**Shoot proteome of the Arabidopsis thaliana ctu2 tRNA-thiolation mutant compared with wild type (Col-0)**

CTU2 partners with CTU1 to thiolate the wobble uridine (U34) of tRNAs for lysine, glutamate and glutamine, which supports efficient decoding of AAA, GAA and CAA codons. Shoots of 15-day-old ctu2 mutant seedlings were compared with those of wild-type Col-0 seedlings grown alongside.

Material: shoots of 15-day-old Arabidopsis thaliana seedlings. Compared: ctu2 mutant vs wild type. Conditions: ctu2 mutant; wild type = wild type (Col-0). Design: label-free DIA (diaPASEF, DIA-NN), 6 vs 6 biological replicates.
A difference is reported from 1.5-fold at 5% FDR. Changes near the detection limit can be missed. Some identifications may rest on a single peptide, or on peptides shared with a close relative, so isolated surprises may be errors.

Of 4447 proteins tested, 22 were higher and 37 lower in “ctu2 mutant” than in “wild type”.

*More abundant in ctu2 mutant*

| Gene | Accession | Name | Fold | Consistent replicates |
| --- | --- | --- | --- | --- |
| UGT75C1 | Q0WW21 | UDP-glycosyltransferase 75C1 | 2.2-fold | 6/6 |
| CSD1 | P24704 | Superoxide dismutase [Cu-Zn] 1 | 2.1-fold | 6/6 |
| SSU2 | Q9ZW84 | 3-isopropylmalate dehydratase small subunit 2 | 2-fold | 6/6 |
| GSTF12 | Q9FE46 | Glutathione S-transferase F12 | 1.9-fold | 6/6 |
| CSD2 | O78310 | Superoxide dismutase [Cu-Zn] 2, chloroplastic | 1.8-fold | 6/6 |
| ARID2 | Q9LDD4 | AT-rich interactive domain-containing protein 2 | 1.8-fold | 6/6 |
| GSTF7 | Q9SRY5 | Glutathione S-transferase F7 | 1.8-fold | 6/6 |
| RPS9C | Q9FLF0 | Small ribosomal subunit protein uS4y | 1.8-fold | 6/6 |
| GSTF6 | P42760 | Glutathione S-transferase F6 | 1.7-fold | 6/6 |
| OSM34 | P50700 | Osmotin-like protein OSM34 | 1.7-fold | 6/6 |
| CHS | P13114 | Chalcone synthase | 1.7-fold | 6/6 |
| SUS3 | Q9M111 | Sucrose synthase 3 | 1.6-fold | 5/5 |
| NIT2 | P32962 | Nitrilase 2 | 1.6-fold | 6/6 |
| CHI-B | P19171 | Basic endochitinase B | 1.6-fold | 6/6 |
| CYTB5-C | Q9ZNV4 | Cytochrome B5 isoform C | 1.6-fold | 6/6 |
| ERF1-1 | Q39097 | Eukaryotic peptide chain release factor subunit 1-1 | 1.6-fold | 6/6 |
| At4g21770 | Q9SVS0 | RNA pseudouridine synthase 6, chloroplastic | 1.5-fold | 5/6 |
| PME31 | Q9LVQ0 | Pectinesterase 31 | 1.5-fold | 5/5 |
| At1g33040 | Q8LGC6 | Nascent polypeptide-associated complex subunit alpha-like protein 5 | 1.5-fold | 6/6 |
| APA3 | Q9XEC4 | Aspartic proteinase A3 | 1.5-fold | 6/6 |
| GSTU20 | Q8L7C9 | Glutathione S-transferase U20 | 1.5-fold | 6/6 |

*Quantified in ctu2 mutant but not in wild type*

| Gene | Accession | Name | Replicates detected |
| --- | --- | --- | --- |
| UGT85A7 | Q9LME8 | UDP-glycosyltransferase 85A7 | 6/6 |

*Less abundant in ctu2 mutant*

| Gene | Accession | Name | Fold | Consistent replicates |
| --- | --- | --- | --- | --- |
| ARP2 | P22738 | Large ribosomal subunit protein uL3y | 4.7-fold | 6/6 |
| PME6 | O49298 | Probable pectinesterase/pectinesterase inhibitor 6 | 2.2-fold | 6/6 |
| TED6 | Q8LBX7 | Protein TRACHEARY ELEMENT DIFFERENTIATION-RELATED 6 | 2.2-fold | 6/6 |
| GULLO3 | Q9LYD8 | L-gulonolactone oxidase 3 | 2-fold | 4/4 |
| DEK3 | Q9SUA1 | DEK domain-containing chromatin-associated protein 3 | 2-fold | 6/6 |
| FAX1 | Q93V66 | Protein FATTY ACID EXPORT 1, chloroplastic | 2-fold | 6/6 |
| GLP10 | Q9M263 | Germin-like protein subfamily 2 member 4 | 2-fold | 6/6 |
| NAP1;3 | Q94K07 | Nucleosome assembly protein 1;3 | 2-fold | 5/5 |
| LTP10 | Q9LZV9 | Non-specific lipid-transfer protein 10 | 2-fold | 6/6 |
| KIN12D | Q27IK6 | Kinesin-like protein KIN-12D | 1.9-fold | 6/6 |
| HMGB4 | Q42344 | High mobility group B protein 4 | 1.9-fold | 6/6 |
| LLP | Q9LZF5 | Lectin-like protein | 1.8-fold | 6/6 |
| NAP1;1 | Q9SZI2 | Nucleosome assembly protein 1;1 | 1.8-fold | 6/6 |
| CRT2 | Q38858 | Calreticulin-2 | 1.8-fold | 6/6 |
| CRT1 | O04151 | Calreticulin-1 | 1.7-fold | 6/6 |
| BGLU22 | Q9C8Y9 | Beta-glucosidase 22 | 1.7-fold | 6/6 |
| ESM1 | Q9LJG3 | GDSL esterase/lipase ESM1 | 1.7-fold | 6/6 |
| AOC4 | Q93ZC5 | Allene oxide cyclase 4, chloroplastic | 1.7-fold | 6/6 |
| CP31A | Q04836 | 31 kDa ribonucleoprotein, chloroplastic | 1.7-fold | 6/6 |
| At3g25290 | Q9LSE7 | Cytochrome b561 and DOMON domain-containing protein At3g25290 | 1.7-fold | 6/6 |
| PER27 | Q43735 | Peroxidase 27 | 1.7-fold | 6/6 |
| PER16 | Q96518 | Peroxidase 16 | 1.7-fold | 6/6 |
| BGLU21 | Q9C525 | Beta-glucosidase 21 | 1.7-fold | 6/6 |
| PP16-2 | Q9C8S6 | 16 kDa phloem protein 2 | 1.6-fold | 6/6 |
| ROSY1 | Q9AST8 | MD-2-related lipid-recognition protein ROSY1 | 1.6-fold | 6/6 |
| APY5 | Q6NQA8 | Probable apyrase 5 | 1.6-fold | 6/6 |
| PRP8A | Q9SSD2 | Pre-mRNA-processing-splicing factor 8A | 1.6-fold | 6/6 |
| GC2 | B0F9L7 | Golgin candidate 2 | 1.5-fold | 5/5 |
| NAP1;2 | Q9ZUP3 | Nucleosome assembly protein 1;2 | 1.5-fold | 6/6 |
| PER70 | Q9FMI7 | Peroxidase 70 | 1.5-fold | 6/6 |
| GTE11/GTE9 | Q93ZB7 | Transcription factor GTE11 | 1.5-fold | 6/6 |
| UGT75B1 | Q9LR44 | UDP-glycosyltransferase 75B1 | 1.5-fold | 6/6 |
| DIR6 | Q9SUQ8 | Dirigent protein 6 | 1.5-fold | 6/6 |
| At3g05727 | Q56XB0 | Defensin-like protein 204 | 1.5-fold | 6/6 |
| CuAOalpha2 | F4IAX0 | Amine oxidase [copper-containing] alpha 2, peroxisomal | 1.5-fold | 6/6 |
| SBT4.14 | Q9LLL8 | Subtilisin-like protease SBT4.14 | 1.5-fold | 6/6 |
| PER45 | Q96522 | Peroxidase 45 | 1.5-fold | 6/6 |

Higher in the mutant are phi-class glutathione S-transferases (including GSTF12, which carries anthocyanins), chalcone synthase and the anthocyanin glycosyltransferase UGT75C1, pointing to flavonoid and stress responses, together with both copper/zinc superoxide dismutases. Lower are several class III peroxidases, the nucleosome assembly proteins NAP1;1 to NAP1;3 and calreticulins 1 and 2. The ribosomal protein paralog ARP2 (uL3y) shows the largest drop.